# Sec14l1, SEC14-like protein 1, Mus musculus

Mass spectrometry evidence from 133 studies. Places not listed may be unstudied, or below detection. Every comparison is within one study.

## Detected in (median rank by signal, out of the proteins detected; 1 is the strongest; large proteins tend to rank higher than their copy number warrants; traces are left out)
  colon — #1700 of 9400 (2 studies, 650 to 2800)
  pancreatic islets — #2500 of 8500 (2 studies, 1000 to 4000)
  B cells — #2700 of 7500 (1 study)
  gonadal white adipocytes — #2800 of 7600 (1 study)
  mIMCD3 cells — #2400 of 5400 (1 study)
  gastruloids — #2300 of 5000 (1 study)
  visceral adipose tissue — #3000 of 8700 (1 study)
  NSC-34 cells — #2600 of 6300 (1 study)
  subcutaneous adipose tissue — #3100 of 8700 (1 study)
  ML-1 cells — #2900 of 7000 (1 study)
  kidney — #3400 of 9000 (2 studies, 1300 to 5400)
  bone marrow-derived macrophages — #2800 of 6300 (3 studies, 2600 to 3900)
  retina — #3000 of 7300 (3 studies, 2200 to 4900)
  NIH-3T3 cells — #2700 of 5800 (4 studies, 2000 to 3600)
  hepatoma cells — #3300 of 8600 (1 study)
  glomeruli — #3700 of 9700 (1 study)
  gonadal adipose tissue — #3000 of 6400 (1 study)
  brown adipose tissue — #3500 of 7900 (1 study)
  subcutaneous white adipose tissue — #3000 of 6100 (1 study)
  MH22a cells — #3200 of 6300 (1 study)
  embryonic stem cells — #3000 of 5300 (15 studies, middle half 2800 to 3500)
  Th2 cells — #3500 of 7200 (1 study)
  primary neurons — #4000 of 9200 (1 study)
  MIN6 cells — #3800 of 8300 (1 study)
  cortex — #3400 of 6700 (1 study)
  activated CD4+ T cells — #2800 of 4400 (1 study)
  hippocampus — #3500 of 6800 (7 studies, 2300 to 4500)
  cerebellum — #3400 of 6600 (3 studies, 3100 to 4700)
  embryonic fibroblasts — #3500 of 6900 (9 studies, middle half 3200 to 4100)
  striatum — #3400 of 6500 (3 studies, 3300 to 4000)
  liver — #3900 of 7900 (2 studies, 2200 to 5500)
  Th17 cells — #3400 of 6000 (1 study)
  cultured hippocampal neurons — #2900 of 4400 (1 study)
  brain — #3800 of 7500 (6 studies, 3100 to 5600)
  astrocytes — #3500 of 6200 (1 study)
  pancreatic cancer cells — #3700 of 7100 (1 study)
  N9 microglia — #3500 of 6300 (1 study)
  neural retina — #3500 of 6200 (2 studies, 3500 to 3600)
  immortalized bone marrow-derived macrophages — #3000 of 4400 (1 study)
  mast cells — #3700 of 6600 (1 study)
  mini-oocytes — #3600 of 6000 (1 study)
  hippocampal neurons — #4200 of 8000 (1 study)
  spinal cord neural stem cells — #3500 of 5400 (1 study)
  spinal cord stem cell cultures — #3400 of 4900 (1 study)
  nucleus accumbens — #3600 of 5400 (1 study)
  BMA3.1A7 cells — #3600 of 5500 (1 study)
  cerebral cortex — #4300 of 7600 (2 studies, 4000 to 4600)
  pluripotent stem cells — #4100 of 7000 (1 study)
  prefrontal cortex — #3900 of 6300 (2 studies, 3500 to 4400)
  adipose tissue — #4000 of 6500 (1 study)
  Hepa 1-6 cells — #4400 of 7800 (1 study)
  pancreatic cancer organoids — #3600 of 5100 (1 study)
  kidney glomerulus — #4700 of 8800 (1 study)
  Neuro-2a cells — #4300 of 7200 (2 studies, 4300 to 4400)
  diaphragm — #4000 of 6100 (1 study)
  lung — #4400 of 7000 (5 studies, 4200 to 5300)
  tenocytes — #4100 of 6200 (1 study)
  J774A.1 cells — #4000 of 5900 (1 study)
  cortical astrocytes — #4300 of 6500 (1 study)
  γδT17 cells — #4200 of 6100 (1 study)
  IMG microglial cells — #4700 of 7700 (2 studies, 4600 to 4800)
  cortical neurons — #4200 of 6000 (3 studies, 1200 to 4500)
  podocytes — #4600 of 7400 (1 study)
  RAW264.7 cells — #4200 of 6200 (1 study)
  testis — #5200 of 8600 (3 studies)
  CD8+ T cells — #4900 of 7700 (3 studies, 4300 to 5300)
  stomach — #4900 of 7400 (2 studies, 4600 to 5200)
  microglia — #5100 of 7400 (1 study)
  spinal cord macrophages — #5400 of 8400 (1 study)

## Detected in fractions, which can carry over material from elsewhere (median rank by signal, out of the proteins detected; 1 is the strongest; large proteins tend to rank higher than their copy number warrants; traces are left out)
  retina, membranes — #1200 of 4200 (1 study)
  embryonic stem cells, chromatin — #2300 of 7900 (1 study)

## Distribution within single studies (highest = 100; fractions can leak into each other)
  olfactory bulb 100, cerebellum 50, hippocampus 50, frontal cortex 50, down to tectum 33
  fractions of 4T1 cells: small extracellular vesicles 100, blebbisomes 96, large extracellular vesicles 75, 2800 g pellet 47, down to motile vesicles 47

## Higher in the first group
  Compound 27 Elovl1 inhibitor (5 days) vs vehicle — cytoplasmic fraction of bone marrow cells from INR leukemic mice co-cultured with bone marrow endothelial cells — 1.9x (n=3)
  Compound 27 Elovl1 inhibitor (7 days) vs vehicle — membrane fraction of bone marrow cells from INR leukemic mice co-cultured with bone marrow endothelial cells — 2.3x (n=3)
  LPS (10 ng/ml, 24 h) vs untreated — bone marrow-derived macrophages differentiated in vitro with M-CSF from C57BL/6J mice — 1.6x (n=4)
  Pex2 knockout vs control — cerebral cortex of 10-day-old mice — 2.4x (n=5)
  day 3 vs day 0 of reprogramming, wild-type — mouse embryonic fibroblasts and early iPSC colonies during reprogramming with Yamanaka factors — 1.8x (n=3)
  serum/LIF steady state vs 2iL ground state — mouse E14Tg2a embryonic stem cells — 1.9x (n=3)
  LPS (24 h) vs untreated — immortalized mouse macrophages (wild type) — 3.6x (n=3)
  postnatal day 30 vs postnatal day 1, wild type — whole lenses of postnatal day 30 C57BL/6J mice vs whole lenses of postnatal day 1 C57BL/6J mice — 1.9x (n=3)
  osmotic stress (sucrose 450 mosm/L, 24 h) vs control medium, both mock transfected — mouse embryonic fibroblast (MEF) cells — 1.6x (n=5)
  osmotic stress (sucrose 450 mosm/L, 24 h) vs control medium, both Bpgm knockdown — mouse embryonic fibroblast (MEF) cells — 2.4x (n=5)
  CpG vs mock — MutuDC dendritic cell line from mouse — quantified only in CpG (n=3)
  day 3 vs day 1 after plating, Erk1 R84S — NIH3T3 mouse fibroblast stable clones expressing human Erk1 — 2x (n=3)
  day 3 vs day 1 after plating, Erk1 R84H — NIH3T3 mouse fibroblast stable clones expressing human Erk1 — 2.4x (n=3)
  Ube2h conditional knockout (Vav1-Cre) vs wild type — sorted blood reticulocytes of mice — 2.2x (n=3)
  Maea conditional knockout (Vav1-Cre) vs wild type — sorted blood reticulocytes of mice — 11x (n=2)
  round spermatids vs late diplotene spermatocytes — sorted male germ cells from mouse testis — 2.1x (n=3)
  HDAC1 knockout vs wild type, under classical Th2 polarisation — in vitro polarised CD4+ T cells from spleen and lymph nodes of mice — 1.3x (n=4)

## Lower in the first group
  LPS plus dexamethasone vs LPS alone (24 h) — bone marrow-derived macrophages differentiated in vitro with M-CSF from C57BL/6J mice — 1.7x (n=4)
  Zbed6 knockout vs wild type — C2C12 mouse myoblast cells — 1.5x
  lysolecithin lesion at 14 dpi vs no injection — corpus callosum of mice — quantified only in 0 dpi control (n=5)
  CYLD-deficient vs wild-type, day 3 of reprogramming — mouse embryonic fibroblasts and early iPSC colonies during reprogramming with Yamanaka factors — 2.5x (n=3)
  200 nM halofuginone (5 h) vs untreated, in eIF2α S/S cells — mouse embryonic fibroblasts with wild-type eIF2α (S/S) — 1.3x (n=2)
  1.5 mM IMT (48 h) vs untreated control — mouse embryonic fibroblasts — 1.7x (n=4)
  48 h of epiblast-like cell induction vs untreated — mouse embryonic stem cells (E14TG2a) differentiated towards epiblast-like cells — 1.6x (n=4)
  72 h of epiblast-like cell induction vs untreated — mouse embryonic stem cells (E14TG2a) differentiated towards epiblast-like cells — 1.7x (n=4)
  epiblast-like stem cells (72 h) vs 2iL ground state — mouse E14Tg2a embryonic stem cells — 1.5x (n=3)
  2i + LIF medium vs serum + LIF medium — 46C mouse embryonic stem cells — 1.5x (n=2)
  mTOR inhibitor (48 h) vs untreated — mouse E14 embryonic stem cells — 2.4x (n=3)
  48 h vs 0 h — mouse embryonic stem cell-derived gastruloids — 1.6x (n=3)
  72 h vs 0 h — mouse embryonic stem cell-derived gastruloids — 1.9x (n=3)
  96 h vs 0 h — mouse embryonic stem cell-derived gastruloids — 2.1x (n=3)
  120 h vs 0 h — mouse embryonic stem cell-derived gastruloids — quantified only in 0 h (n=3)
  medium from Atg7 knockout adipocytes vs medium from wild type adipocytes, both on high-fat diet — medium conditioned for 24 h by gonadal white adipose tissue adipocytes from high-fat-diet-fed mice — 1.6x (n=4)
  6-AN/Cys@ZIF-8 (24 h) vs untreated — mouse Hepa1-6 hepatoma cells — 3.4x (n=4)
  Kdm5b knockout pool vs wild type — immortalized adult-derived mouse microglial (IMG) cells — 1.6x (n=3)
  Neisseria OMVs (50 µg/mL, 24 h) vs PBS — mouse macrophages in culture — 3.6x (n=3)
  IgE and IL-4 vs untreated — cultured primary mouse mast cells — 1.6x (n=4)
  cycloheximide vs control — mouse NIH/3T3 fibroblasts — 4x (n=4)
  anoxia vs normoxia, both in stiff collagen matrix — NIH 3T3 mouse fibroblasts embedded in 3D collagen type I matrices — 6.3x (n=3)
  early diplotene vs late pachytene spermatocytes — sorted male germ cells from mouse testis — 2.1x (n=3)

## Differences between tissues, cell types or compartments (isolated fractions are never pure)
  MoVes vs small EVs — extracellular vesicles from mouse 4T1 breast cancer cells — 1.9x lower (n=3)
  MoVes vs large EVs — extracellular vesicles from mouse 4T1 breast cancer cells — 1.8x lower (n=3)
  kidney vs brain — Mus musculus — 1.4x lower (n=2)
  liver vs brain — Mus musculus — 1.4x lower (n=2)
  lung vs liver, ZT7 — Mus musculus nuclear extract — 2.7x higher (n=3)
  lung vs liver, ZT10 — Mus musculus nuclear extract — 2.2x higher (n=3)

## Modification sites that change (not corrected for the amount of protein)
  S578 phosphorylation (A8Y5H7): chronic insulin vs untreated, both insulin-stimulated — mouse 3T3-L1 adipocytes differentiated in culture — 1.9x lower (n=4)
  S578 phosphorylation (A8Y5H7): long-acting glucagon analogue vs vehicle, chow diet — liver of mice — 4x higher (n=4)
  S578 phosphorylation (A8Y5H7): long-acting glucagon analogue vs vehicle, wild type on high-fat diet — liver of mice — 5.5x higher (n=4)